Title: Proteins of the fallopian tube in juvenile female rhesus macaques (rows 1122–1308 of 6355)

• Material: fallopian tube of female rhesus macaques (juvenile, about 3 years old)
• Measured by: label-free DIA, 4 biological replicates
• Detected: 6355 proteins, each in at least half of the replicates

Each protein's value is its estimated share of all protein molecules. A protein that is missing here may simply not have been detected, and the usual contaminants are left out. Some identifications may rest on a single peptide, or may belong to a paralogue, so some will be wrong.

{"gene_or_accession": "U2AF1", "accession": "F7BT41", "protein_name": "U2 small nuclear RNA auxiliary factor 1", "share (ppm)": 59, "seen_in": "4/4"}
{"gene_or_accession": "SYNM", "accession": "F7C3M5", "protein_name": "Synemin", "share (ppm)": 59, "seen_in": "4/4"}
{"gene_or_accession": "UFC1", "accession": "H9ELX9", "protein_name": "Ubiquitin-fold modifier-conjugating enzyme 1", "share (ppm)": 59, "seen_in": "4/4"}
{"gene_or_accession": "ALYREF", "accession": "A0A1D5Q4N1", "protein_name": "Aly/REF export factor", "share (ppm)": 59, "seen_in": "4/4"}
{"gene_or_accession": "NOP56", "accession": "F6R553", "protein_name": "Nucleolar protein 56", "share (ppm)": 59, "seen_in": "4/4"}
{"gene_or_accession": "PSMB7", "accession": "F7E9M5", "protein_name": "Proteasome subunit beta", "share (ppm)": 59, "seen_in": "3/4"}
{"gene_or_accession": "WDFY3", "accession": "A0A1D5QGT9", "protein_name": "WD repeat and FYVE domain-containing protein 3", "share (ppm)": 59, "seen_in": "4/4"}
{"gene_or_accession": "EGK_11536", "accession": "G7ML03", "protein_name": "ADP-ribosylation factor", "share (ppm)": 59, "seen_in": "3/4"}
{"gene_or_accession": "AFG2A", "accession": "F6SX15", "protein_name": "ATPase family gene 2 protein homolog A", "share (ppm)": 59, "seen_in": "4/4"}
{"gene_or_accession": "CHMP4B", "accession": "H9FPW6", "protein_name": "Charged multivesicular body protein 4B", "share (ppm)": 59, "seen_in": "4/4"}
{"gene_or_accession": "PAICS", "accession": "F7GPV6", "protein_name": "Bifunctional phosphoribosylaminoimidazole carboxylase/phosphoribosylaminoimidazole succinocarboxamide synthetase", "share (ppm)": 59, "seen_in": "4/4"}
{"gene_or_accession": "C2", "accession": "F6YJW2", "protein_name": "Complement C2", "share (ppm)": 59, "seen_in": "4/4"}
{"gene_or_accession": "MAGOH", "accession": "H9FUG0", "protein_name": "Protein mago nashi homolog", "share (ppm)": 59, "seen_in": "4/4"}
{"gene_or_accession": "A0A1D5Q7J2", "accession": "A0A1D5Q7J2", "protein_name": "", "share (ppm)": 58, "seen_in": "4/4"}
{"gene_or_accession": "A0A1D5Q4L3", "accession": "A0A1D5Q4L3", "protein_name": "", "share (ppm)": 58, "seen_in": "4/4"}
{"gene_or_accession": "GALE", "accession": "H9EVN6", "protein_name": "UDP-glucose 4-epimerase", "share (ppm)": 58, "seen_in": "4/4"}
{"gene_or_accession": "CTNNB1", "accession": "F7GNE4", "protein_name": "Catenin beta-1", "share (ppm)": 58, "seen_in": "4/4"}
{"gene_or_accession": "NIPSNAP1", "accession": "H9G114", "protein_name": "Nipsnap homolog 1", "share (ppm)": 58, "seen_in": "4/4"}
{"gene_or_accession": "UBL5", "accession": "H9YVU4", "protein_name": "Ubiquitin-like protein 5", "share (ppm)": 58, "seen_in": "4/4"}
{"gene_or_accession": "TNXB", "accession": "A0A1D5R8K4", "protein_name": "Tenascin XB", "share (ppm)": 58, "seen_in": "4/4"}
{"gene_or_accession": "PLP2", "accession": "F6VM49", "protein_name": "Proteolipid protein 2", "share (ppm)": 58, "seen_in": "4/4"}
{"gene_or_accession": "F7C7P2", "accession": "F7C7P2", "protein_name": "", "share (ppm)": 58, "seen_in": "4/4"}
{"gene_or_accession": "HSP90AA1", "accession": "H9F7Z4", "protein_name": "Heat shock protein HSP 90-alpha isoform 2", "share (ppm)": 58, "seen_in": "4/4"}
{"gene_or_accession": "PUF60", "accession": "F7FN20", "protein_name": "Poly(U)-binding-splicing factor PUF60", "share (ppm)": 58, "seen_in": "4/4"}
{"gene_or_accession": "ATP2B1", "accession": "F7E3S4", "protein_name": "Calcium-transporting ATPase", "share (ppm)": 58, "seen_in": "4/4"}
{"gene_or_accession": "SMS", "accession": "H9FYS7", "protein_name": "Spermine synthase", "share (ppm)": 58, "seen_in": "4/4"}
{"gene_or_accession": "RBM8A", "accession": "F7GPQ9", "protein_name": "RNA-binding protein 8A", "share (ppm)": 58, "seen_in": "4/4"}
{"gene_or_accession": "APOD", "accession": "F7FST1", "protein_name": "Apolipoprotein D", "share (ppm)": 57, "seen_in": "4/4"}
{"gene_or_accession": "VPS29", "accession": "A0A1D5QIR8", "protein_name": "Vacuolar protein sorting-associated protein 29", "share (ppm)": 57, "seen_in": "4/4"}
{"gene_or_accession": "F7GJL7", "accession": "F7GJL7", "protein_name": "", "share (ppm)": 57, "seen_in": "4/4"}
{"gene_or_accession": "F6S3E9", "accession": "F6S3E9", "protein_name": "", "share (ppm)": 57, "seen_in": "4/4"}
{"gene_or_accession": "EIF3A", "accession": "F7EKN1", "protein_name": "Eukaryotic translation initiation factor 3 subunit A", "share (ppm)": 57, "seen_in": "4/4"}
{"gene_or_accession": "SPARC", "accession": "G7MVP0", "protein_name": "SPARC", "share (ppm)": 57, "seen_in": "4/4"}
{"gene_or_accession": "PREP", "accession": "F6ZLE6", "protein_name": "Prolyl endopeptidase", "share (ppm)": 57, "seen_in": "4/4"}
{"gene_or_accession": "SARNP", "accession": "H9EQN2", "protein_name": "SAP domain-containing ribonucleoprotein", "share (ppm)": 57, "seen_in": "4/4"}
{"gene_or_accession": "PGM2L1", "accession": "F7HRY0", "protein_name": "Glucose 1,6-bisphosphate synthase", "share (ppm)": 57, "seen_in": "4/4"}
{"gene_or_accession": "LOC694289", "accession": "F6PUU7", "protein_name": "Guanine nucleotide-binding protein G(s) subunit alpha", "share (ppm)": 57, "seen_in": "4/4"}
{"gene_or_accession": "MAP3K20", "accession": "F7FLS9", "protein_name": "Mitogen-activated protein kinase kinase kinase 20", "share (ppm)": 57, "seen_in": "4/4"}
{"gene_or_accession": "OSGEP", "accession": "F7FCR0", "protein_name": "N(6)-L-threonylcarbamoyladenine synthase", "share (ppm)": 57, "seen_in": "4/4"}
{"gene_or_accession": "FASN", "accession": "F6PYE7", "protein_name": "Fatty acid synthase", "share (ppm)": 56, "seen_in": "4/4"}
{"gene_or_accession": "A0A1D5Q2C4", "accession": "A0A1D5Q2C4", "protein_name": "", "share (ppm)": 56, "seen_in": "4/4"}
{"gene_or_accession": "F6YDB6", "accession": "F6YDB6", "protein_name": "", "share (ppm)": 56, "seen_in": "2/4"}
{"gene_or_accession": "HAGH", "accession": "A0A1D5QTM2", "protein_name": "Hydroxyacylglutathione hydrolase, mitochondrial", "share (ppm)": 56, "seen_in": "4/4"}
{"gene_or_accession": "GPD1L", "accession": "F7CAU7", "protein_name": "Glycerol-3-phosphate dehydrogenase 1 like", "share (ppm)": 56, "seen_in": "4/4"}
{"gene_or_accession": "NAP1L4", "accession": "A0A1D5R076", "protein_name": "Nucleosome assembly protein 1 like 4", "share (ppm)": 56, "seen_in": "4/4"}
{"gene_or_accession": "F6SHW5", "accession": "F6SHW5", "protein_name": "", "share (ppm)": 56, "seen_in": "4/4"}
{"gene_or_accession": "KATNB1", "accession": "G7NPV4", "protein_name": "Katanin p80 WD40 repeat-containing subunit B1", "share (ppm)": 56, "seen_in": "3/4"}
{"gene_or_accession": "UGDH", "accession": "A0A1D5Q620", "protein_name": "UDP-glucose 6-dehydrogenase", "share (ppm)": 56, "seen_in": "4/4"}
{"gene_or_accession": "SAA4", "accession": "F6V9Q5", "protein_name": "Serum amyloid A protein", "share (ppm)": 56, "seen_in": "3/4"}
{"gene_or_accession": "NOP58", "accession": "F6ZQ04", "protein_name": "Nucleolar protein 58", "share (ppm)": 56, "seen_in": "4/4"}
{"gene_or_accession": "EPM2AIP1", "accession": "A0A1D5QGL5", "protein_name": "EPM2A interacting protein 1", "share (ppm)": 56, "seen_in": "4/4"}
{"gene_or_accession": "PLK3", "accession": "F7HPN1", "protein_name": "Serine/threonine-protein kinase PLK", "share (ppm)": 55, "seen_in": "4/4"}
{"gene_or_accession": "PODXL", "accession": "F7HPD4", "protein_name": "Podocalyxin", "share (ppm)": 55, "seen_in": "4/4"}
{"gene_or_accession": "GMFB", "accession": "H9FT52", "protein_name": "Glia maturation factor", "share (ppm)": 55, "seen_in": "4/4"}
{"gene_or_accession": "EGK_09812", "accession": "G7NKX1", "protein_name": "Basigin", "share (ppm)": 55, "seen_in": "4/4"}
{"gene_or_accession": "C14H11orf98", "accession": "A0A1D5Q1D9", "protein_name": "Integrator complex subunit 5", "share (ppm)": 55, "seen_in": "4/4"}
{"gene_or_accession": "F7GG28", "accession": "F7GG28", "protein_name": "", "share (ppm)": 55, "seen_in": "4/4"}
{"gene_or_accession": "ZADH2", "accession": "H9EWL2", "protein_name": "15-oxoprostaglandin 13-reductase", "share (ppm)": 55, "seen_in": "4/4"}
{"gene_or_accession": "HSPA4L", "accession": "H9FRE5", "protein_name": "Heat shock 70 kDa protein 4L", "share (ppm)": 55, "seen_in": "4/4"}
{"gene_or_accession": "PRPF8", "accession": "G7NHM1", "protein_name": "Pre-mRNA-processing-splicing factor 8", "share (ppm)": 55, "seen_in": "4/4"}
{"gene_or_accession": "SARS1", "accession": "H9FY84", "protein_name": "Serine--tRNA ligase, cytoplasmic", "share (ppm)": 55, "seen_in": "4/4"}
{"gene_or_accession": "EGK_03077", "accession": "G7N3Y0", "protein_name": "E3 ubiquitin-protein ligase RBX1", "share (ppm)": 55, "seen_in": "4/4"}
{"gene_or_accession": "F6QL03", "accession": "F6QL03", "protein_name": "", "share (ppm)": 55, "seen_in": "4/4"}
{"gene_or_accession": "GPNMB", "accession": "F7E7X4", "protein_name": "Transmembrane glycoprotein NMB", "share (ppm)": 55, "seen_in": "4/4"}
{"gene_or_accession": "EGK_13188", "accession": "G7MMH7", "protein_name": "Protein KNP-I", "share (ppm)": 55, "seen_in": "4/4"}
{"gene_or_accession": "A0A1D5Q2L0", "accession": "A0A1D5Q2L0", "protein_name": "", "share (ppm)": 55, "seen_in": "4/4"}
{"gene_or_accession": "EGK_06146", "accession": "G7ND20", "protein_name": "Triokinase/FMN cyclase", "share (ppm)": 55, "seen_in": "4/4"}
{"gene_or_accession": "SEPTIN8", "accession": "H9YYL9", "protein_name": "Septin", "share (ppm)": 55, "seen_in": "4/4"}
{"gene_or_accession": "EGK_10563", "accession": "G7NMX7", "protein_name": "26S proteasome non-ATPase regulatory subunit 8", "share (ppm)": 55, "seen_in": "4/4"}
{"gene_or_accession": "A0A1D5Q507", "accession": "A0A1D5Q507", "protein_name": "", "share (ppm)": 55, "seen_in": "4/4"}
{"gene_or_accession": "SRSF6", "accession": "H9FYE8", "protein_name": "Serine and arginine rich splicing factor 6", "share (ppm)": 55, "seen_in": "4/4"}
{"gene_or_accession": "ITGA3", "accession": "F7HLW8", "protein_name": "Integrin subunit alpha 3", "share (ppm)": 55, "seen_in": "4/4"}
{"gene_or_accession": "LOC715687", "accession": "A0A1D5Q3B0", "protein_name": "Phosphoserine phosphatase", "share (ppm)": 54, "seen_in": "4/4"}
{"gene_or_accession": "CBX1", "accession": "F7GRX5", "protein_name": "Chromobox 1", "share (ppm)": 54, "seen_in": "4/4"}
{"gene_or_accession": "NDUFA2", "accession": "H9EV74", "protein_name": "NADH dehydrogenase [ubiquinone] 1 alpha subcomplex subunit 2", "share (ppm)": 54, "seen_in": "4/4"}
{"gene_or_accession": "RPL32", "accession": "F7B979", "protein_name": "Ribosomal protein L32", "share (ppm)": 54, "seen_in": "4/4"}
{"gene_or_accession": "DNAJC10", "accession": "A0A1D5Q0W8", "protein_name": "DnaJ homolog subfamily C member 10", "share (ppm)": 54, "seen_in": "4/4"}
{"gene_or_accession": "A0A1D5QQR3", "accession": "A0A1D5QQR3", "protein_name": "", "share (ppm)": 54, "seen_in": "4/4"}
{"gene_or_accession": "GSTM4", "accession": "H9EYD9", "protein_name": "Glutathione S-transferase", "share (ppm)": 54, "seen_in": "4/4"}
{"gene_or_accession": "A0A1D5QVR9", "accession": "A0A1D5QVR9", "protein_name": "", "share (ppm)": 54, "seen_in": "4/4"}
{"gene_or_accession": "PRPF19", "accession": "G7ND29", "protein_name": "Pre-mRNA-processing factor 19", "share (ppm)": 54, "seen_in": "4/4"}
{"gene_or_accession": "A0A1D5Q6N8", "accession": "A0A1D5Q6N8", "protein_name": "", "share (ppm)": 54, "seen_in": "4/4"}
{"gene_or_accession": "EGK_15656", "accession": "G7MSR9", "protein_name": "Large ribosomal subunit protein uL6", "share (ppm)": 54, "seen_in": "4/4"}
{"gene_or_accession": "PDIA5", "accession": "F7CEQ3", "protein_name": "Protein disulfide-isomerase A5", "share (ppm)": 54, "seen_in": "4/4"}
{"gene_or_accession": "PARVB", "accession": "F6Y5A6", "protein_name": "Parvin beta", "share (ppm)": 54, "seen_in": "4/4"}
{"gene_or_accession": "EGK_10832", "accession": "G7NNP4", "protein_name": "ODAD1 central coiled coil region domain-containing protein", "share (ppm)": 54, "seen_in": "4/4"}
{"gene_or_accession": "IQGAP2", "accession": "F6U5V7", "protein_name": "IQ motif containing GTPase activating protein 2", "share (ppm)": 54, "seen_in": "4/4"}
{"gene_or_accession": "PSMC2", "accession": "H9FXE8", "protein_name": "26S proteasome regulatory subunit 7", "share (ppm)": 54, "seen_in": "4/4"}
{"gene_or_accession": "ANXA3", "accession": "F6Z8Y2", "protein_name": "Annexin", "share (ppm)": 53, "seen_in": "4/4"}
{"gene_or_accession": "LOC722929", "accession": "F7HTD6", "protein_name": "Tubulin beta chain", "share (ppm)": 53, "seen_in": "4/4"}
{"gene_or_accession": "A0A1D5RGD0", "accession": "A0A1D5RGD0", "protein_name": "", "share (ppm)": 53, "seen_in": "4/4"}
{"gene_or_accession": "PDLIM1", "accession": "F6YRD0", "protein_name": "PDZ and LIM domain 1", "share (ppm)": 53, "seen_in": "4/4"}
{"gene_or_accession": "ARL8B", "accession": "F7F1D7", "protein_name": "ADP-ribosylation factor-like protein 8B", "share (ppm)": 53, "seen_in": "4/4"}
{"gene_or_accession": "GSTM3", "accession": "F7H5D7", "protein_name": "Glutathione S-transferase", "share (ppm)": 53, "seen_in": "4/4"}
{"gene_or_accession": "PTGR2", "accession": "A0A1D5QJB2", "protein_name": "Prostaglandin reductase 2", "share (ppm)": 53, "seen_in": "4/4"}
{"gene_or_accession": "EGK_05707", "accession": "G7NAZ4", "protein_name": "Ig-like domain-containing protein", "share (ppm)": 53, "seen_in": "4/4"}
{"gene_or_accession": "COL4A4", "accession": "F6XE65", "protein_name": "Collagen type IV alpha 4 chain", "share (ppm)": 53, "seen_in": "4/4"}
{"gene_or_accession": "PSMD14", "accession": "A0A1D5Q405", "protein_name": "26S proteasome non-ATPase regulatory subunit 14", "share (ppm)": 53, "seen_in": "4/4"}
{"gene_or_accession": "ACY1", "accession": "H9EWL7", "protein_name": "Aminoacylase-1", "share (ppm)": 53, "seen_in": "4/4"}
{"gene_or_accession": "EGK_10578", "accession": "G7NNJ2", "protein_name": "Delta(3,5)-Delta(2,4)-dienoyl-CoA isomerase, mitochondrial", "share (ppm)": 53, "seen_in": "4/4"}
{"gene_or_accession": "IVD", "accession": "A0A1D5Q8G6", "protein_name": "Isovaleryl-CoA dehydrogenase, mitochondrial", "share (ppm)": 53, "seen_in": "4/4"}
{"gene_or_accession": "PTPA", "accession": "F7HEH5", "protein_name": "Serine/threonine-protein phosphatase 2A activator", "share (ppm)": 53, "seen_in": "4/4"}
{"gene_or_accession": "A0A1D5QA53", "accession": "A0A1D5QA53", "protein_name": "", "share (ppm)": 53, "seen_in": "4/4"}
{"gene_or_accession": "A0A1D5QBE1", "accession": "A0A1D5QBE1", "protein_name": "", "share (ppm)": 53, "seen_in": "4/4"}
{"gene_or_accession": "EFTUD2", "accession": "G7NIZ0", "protein_name": "116 kDa U5 small nuclear ribonucleoprotein component", "share (ppm)": 52, "seen_in": "4/4"}
{"gene_or_accession": "TFAM", "accession": "F7FXP0", "protein_name": "Transcription factor A, mitochondrial", "share (ppm)": 52, "seen_in": "4/4"}
{"gene_or_accession": "EGK_00864", "accession": "G7MHJ1", "protein_name": "Hyaluronan/mRNA-binding protein domain-containing protein", "share (ppm)": 52, "seen_in": "4/4"}
{"gene_or_accession": "DNAJA2", "accession": "G7NP88", "protein_name": "DnaJ homolog subfamily A member 2", "share (ppm)": 52, "seen_in": "4/4"}
{"gene_or_accession": "EGK_16655", "accession": "G7MV75", "protein_name": "DNA repair protein XRCC4", "share (ppm)": 52, "seen_in": "3/4"}
{"gene_or_accession": "TSPAN8", "accession": "F7HBN1", "protein_name": "Tetraspanin", "share (ppm)": 52, "seen_in": "3/4"}
{"gene_or_accession": "F7HKR1", "accession": "F7HKR1", "protein_name": "", "share (ppm)": 52, "seen_in": "4/4"}
{"gene_or_accession": "A0A1D5Q3Z5", "accession": "A0A1D5Q3Z5", "protein_name": "", "share (ppm)": 52, "seen_in": "4/4"}
{"gene_or_accession": "F7GVF3", "accession": "F7GVF3", "protein_name": "", "share (ppm)": 52, "seen_in": "4/4"}
{"gene_or_accession": "A0A1D5Q0S1", "accession": "A0A1D5Q0S1", "protein_name": "", "share (ppm)": 52, "seen_in": "4/4"}
{"gene_or_accession": "NAGK", "accession": "F6WHT9", "protein_name": "N-acetyl-D-glucosamine kinase", "share (ppm)": 51, "seen_in": "4/4"}
{"gene_or_accession": "CRISP3", "accession": "F7FY55", "protein_name": "Cysteine rich secretory protein 3", "share (ppm)": 51, "seen_in": "3/4"}
{"gene_or_accession": "XPO1", "accession": "F6ZZ03", "protein_name": "Exportin-1", "share (ppm)": 51, "seen_in": "4/4"}
{"gene_or_accession": "EGK_20722", "accession": "G7NSF2", "protein_name": "Ku domain-containing protein", "share (ppm)": 51, "seen_in": "3/4"}
{"gene_or_accession": "TSN", "accession": "A0A1D5Q6F0", "protein_name": "Translin", "share (ppm)": 51, "seen_in": "4/4"}
{"gene_or_accession": "SF3A1", "accession": "F7GEU6", "protein_name": "Splicing factor 3A subunit 1", "share (ppm)": 51, "seen_in": "4/4"}
{"gene_or_accession": "EGK_14453", "accession": "G7MQJ0", "protein_name": "Thioredoxin domain-containing protein 5", "share (ppm)": 51, "seen_in": "4/4"}
{"gene_or_accession": "CNN3", "accession": "F7G309", "protein_name": "Calponin", "share (ppm)": 51, "seen_in": "4/4"}
{"gene_or_accession": "A0A1D5QTR4", "accession": "A0A1D5QTR4", "protein_name": "High mobility group protein B3", "share (ppm)": 51, "seen_in": "4/4"}
{"gene_or_accession": "CD200", "accession": "F6XT18", "protein_name": "OX-2 membrane glycoprotein", "share (ppm)": 51, "seen_in": "4/4"}
{"gene_or_accession": "SLC25A11", "accession": "F7H2B1", "protein_name": "Mitochondrial 2-oxoglutarate/malate carrier protein", "share (ppm)": 51, "seen_in": "4/4"}
{"gene_or_accession": "A0A1D5R9A4", "accession": "A0A1D5R9A4", "protein_name": "", "share (ppm)": 51, "seen_in": "4/4"}
{"gene_or_accession": "A0A1D5QIS1", "accession": "A0A1D5QIS1", "protein_name": "", "share (ppm)": 51, "seen_in": "4/4"}
{"gene_or_accession": "BCLAF1", "accession": "F6S8W4", "protein_name": "BCL2 associated transcription factor 1", "share (ppm)": 51, "seen_in": "4/4"}
{"gene_or_accession": "TARDBP", "accession": "H9EMX3", "protein_name": "TAR DNA-binding protein 43", "share (ppm)": 51, "seen_in": "4/4"}
{"gene_or_accession": "SLC25A10", "accession": "F7H0R4", "protein_name": "Mitochondrial dicarboxylate carrier", "share (ppm)": 51, "seen_in": "4/4"}
{"gene_or_accession": "F7BKH1", "accession": "F7BKH1", "protein_name": "", "share (ppm)": 51, "seen_in": "4/4"}
{"gene_or_accession": "EGK_18389", "accession": "G7MYU3", "protein_name": "Acylphosphatase", "share (ppm)": 50, "seen_in": "4/4"}
{"gene_or_accession": "CZIB", "accession": "F6SJD2", "protein_name": "CXXC motif containing zinc binding protein", "share (ppm)": 50, "seen_in": "4/4"}
{"gene_or_accession": "A0A1D5QGI9", "accession": "A0A1D5QGI9", "protein_name": "", "share (ppm)": 50, "seen_in": "4/4"}
{"gene_or_accession": "PIP4K2A", "accession": "F6TM02", "protein_name": "Phosphatidylinositol 5-phosphate 4-kinase type-2 alpha", "share (ppm)": 50, "seen_in": "4/4"}
{"gene_or_accession": "MAPK15", "accession": "F6R8N9", "protein_name": "Mitogen-activated protein kinase 15", "share (ppm)": 50, "seen_in": "4/4"}
{"gene_or_accession": "SRSF9", "accession": "H9G185", "protein_name": "Serine/arginine-rich splicing factor 9", "share (ppm)": 50, "seen_in": "4/4"}
{"gene_or_accession": "APPL1", "accession": "A0A1D5QC91", "protein_name": "DCC-interacting protein 13-alpha", "share (ppm)": 50, "seen_in": "4/4"}
{"gene_or_accession": "CRK", "accession": "H9FQ57", "protein_name": "Adapter molecule crk", "share (ppm)": 50, "seen_in": "4/4"}
{"gene_or_accession": "A0A1D5R3L5", "accession": "A0A1D5R3L5", "protein_name": "", "share (ppm)": 50, "seen_in": "4/4"}
{"gene_or_accession": "AKR1A1", "accession": "G7MGP9", "protein_name": "Aldo-keto reductase family 1 member A1", "share (ppm)": 50, "seen_in": "4/4"}
{"gene_or_accession": "EPRS", "accession": "I0FPX4", "protein_name": "Bifunctional glutamate/proline--tRNA ligase", "share (ppm)": 50, "seen_in": "4/4"}
{"gene_or_accession": "VMA21", "accession": "F7FG76", "protein_name": "Vacuolar ATPase assembly integral membrane protein VMA21", "share (ppm)": 50, "seen_in": "4/4"}
{"gene_or_accession": "HDGFL3", "accession": "H9FV36", "protein_name": "HDGF like 3", "share (ppm)": 50, "seen_in": "4/4"}
{"gene_or_accession": "EGK_10413", "accession": "G7NLF2", "protein_name": "Peptidyl-prolyl cis-trans isomerase", "share (ppm)": 50, "seen_in": "4/4"}
{"gene_or_accession": "THRAP3", "accession": "F7GNF6", "protein_name": "Thyroid hormone receptor associated protein 3", "share (ppm)": 50, "seen_in": "4/4"}
{"gene_or_accession": "F6UVF4", "accession": "F6UVF4", "protein_name": "", "share (ppm)": 50, "seen_in": "4/4"}
{"gene_or_accession": "WARS", "accession": "H9FZE6", "protein_name": "Tryptophan--tRNA ligase, cytoplasmic", "share (ppm)": 50, "seen_in": "4/4"}
{"gene_or_accession": "POLR2A", "accession": "A0A1D5RJ13", "protein_name": "DNA-directed RNA polymerase subunit", "share (ppm)": 50, "seen_in": "4/4"}
{"gene_or_accession": "BTK", "accession": "F7BGN5", "protein_name": "Mitochondrial import inner membrane translocase subunit", "share (ppm)": 50, "seen_in": "4/4"}
{"gene_or_accession": "CD36", "accession": "Q6J512", "protein_name": "Platelet glycoprotein 4", "share (ppm)": 50, "seen_in": "4/4"}
{"gene_or_accession": "ARF5", "accession": "H9ENQ3", "protein_name": "ADP-ribosylation factor", "share (ppm)": 49, "seen_in": "4/4"}
{"gene_or_accession": "MAT2B", "accession": "F6RZ93", "protein_name": "Methionine adenosyltransferase 2 subunit beta", "share (ppm)": 49, "seen_in": "4/4"}
{"gene_or_accession": "PTGFRN", "accession": "F7CQ58", "protein_name": "Prostaglandin F2 receptor negative regulator", "share (ppm)": 49, "seen_in": "4/4"}
{"gene_or_accession": "A0A1D5QYN4", "accession": "A0A1D5QYN4", "protein_name": "", "share (ppm)": 49, "seen_in": "4/4"}
{"gene_or_accession": "VAPA", "accession": "H9EQZ5", "protein_name": "Vesicle-associated membrane protein-associated protein A", "share (ppm)": 49, "seen_in": "4/4"}
{"gene_or_accession": "F6V585", "accession": "F6V585", "protein_name": "", "share (ppm)": 49, "seen_in": "4/4"}
{"gene_or_accession": "LMAN1", "accession": "F6SS58", "protein_name": "Lectin, mannose binding 1", "share (ppm)": 49, "seen_in": "4/4"}
{"gene_or_accession": "HACD3", "accession": "A0A1D5QW53", "protein_name": "Very-long-chain (3R)-3-hydroxyacyl-CoA dehydratase", "share (ppm)": 49, "seen_in": "4/4"}
{"gene_or_accession": "EGK_05989", "accession": "G7NC77", "protein_name": "Dr1-associated corepressor", "share (ppm)": 49, "seen_in": "4/4"}
{"gene_or_accession": "A0A1D5Q4F9", "accession": "A0A1D5Q4F9", "protein_name": "", "share (ppm)": 49, "seen_in": "4/4"}
{"gene_or_accession": "F7F1P8", "accession": "F7F1P8", "protein_name": "", "share (ppm)": 49, "seen_in": "4/4"}
{"gene_or_accession": "F7FM98", "accession": "F7FM98", "protein_name": "", "share (ppm)": 49, "seen_in": "4/4"}
{"gene_or_accession": "OGDH", "accession": "H9FV08", "protein_name": "2-oxoglutarate dehydrogenase complex component E1", "share (ppm)": 48, "seen_in": "4/4"}
{"gene_or_accession": "NUDCD2", "accession": "A0A1D5RIW5", "protein_name": "NudC domain-containing protein 2", "share (ppm)": 48, "seen_in": "4/4"}
{"gene_or_accession": "A0A1D5QUI1", "accession": "A0A1D5QUI1", "protein_name": "", "share (ppm)": 48, "seen_in": "4/4"}
{"gene_or_accession": "A0A1D5RL55", "accession": "A0A1D5RL55", "protein_name": "", "share (ppm)": 48, "seen_in": "4/4"}
{"gene_or_accession": "A0A1D5QU77", "accession": "A0A1D5QU77", "protein_name": "", "share (ppm)": 48, "seen_in": "4/4"}
{"gene_or_accession": "EGK_03782", "accession": "G7N7A9", "protein_name": "Sulfite oxidase, mitochondrial", "share (ppm)": 48, "seen_in": "4/4"}
{"gene_or_accession": "DKC1", "accession": "A0A1D5REQ8", "protein_name": "H/ACA ribonucleoprotein complex subunit DKC1", "share (ppm)": 48, "seen_in": "4/4"}
{"gene_or_accession": "SMC1A", "accession": "G7NRH2", "protein_name": "Structural maintenance of chromosomes protein", "share (ppm)": 48, "seen_in": "4/4"}
{"gene_or_accession": "SPR", "accession": "F6YUE9", "protein_name": "Sepiapterin reductase", "share (ppm)": 48, "seen_in": "4/4"}
{"gene_or_accession": "ELOC", "accession": "G7MZK3", "protein_name": "Elongin-C", "share (ppm)": 48, "seen_in": "4/4"}
{"gene_or_accession": "AP2A1", "accession": "H9FQK7", "protein_name": "AP-2 complex subunit alpha", "share (ppm)": 48, "seen_in": "4/4"}
{"gene_or_accession": "SAE1", "accession": "H9FND3", "protein_name": "SUMO-activating enzyme subunit 1", "share (ppm)": 48, "seen_in": "4/4"}
{"gene_or_accession": "VAPB", "accession": "F7ATW4", "protein_name": "VAMP associated protein B and C", "share (ppm)": 48, "seen_in": "4/4"}
{"gene_or_accession": "F7FEL4", "accession": "F7FEL4", "protein_name": "", "share (ppm)": 48, "seen_in": "4/4"}
{"gene_or_accession": "EGK_18954", "accession": "G7MZC8", "protein_name": "Transcription elongation factor", "share (ppm)": 48, "seen_in": "4/4"}
{"gene_or_accession": "HM13", "accession": "F7BY21", "protein_name": "Histocompatibility minor 13", "share (ppm)": 48, "seen_in": "4/4"}
{"gene_or_accession": "CPSF7", "accession": "A0A1D5QDE6", "protein_name": "Cleavage and polyadenylation specificity factor subunit 7", "share (ppm)": 48, "seen_in": "4/4"}
{"gene_or_accession": "NUP93", "accession": "G7NPT2", "protein_name": "Nuclear pore complex protein Nup93", "share (ppm)": 48, "seen_in": "4/4"}
{"gene_or_accession": "DBNL", "accession": "H9FTD9", "protein_name": "Drebrin-like protein", "share (ppm)": 48, "seen_in": "4/4"}
{"gene_or_accession": "A0A1D5QED4", "accession": "A0A1D5QED4", "protein_name": "", "share (ppm)": 48, "seen_in": "4/4"}
{"gene_or_accession": "A0A1D5Q3R0", "accession": "A0A1D5Q3R0", "protein_name": "", "share (ppm)": 48, "seen_in": "4/4"}
{"gene_or_accession": "PITPNA", "accession": "H9FVV5", "protein_name": "Phosphatidylinositol transfer protein alpha isoform", "share (ppm)": 48, "seen_in": "4/4"}
{"gene_or_accession": "FDPS", "accession": "F7FI27", "protein_name": "Farnesyl pyrophosphate synthase", "share (ppm)": 48, "seen_in": "4/4"}
{"gene_or_accession": "ASS1", "accession": "H9ESN2", "protein_name": "Argininosuccinate synthase", "share (ppm)": 47, "seen_in": "4/4"}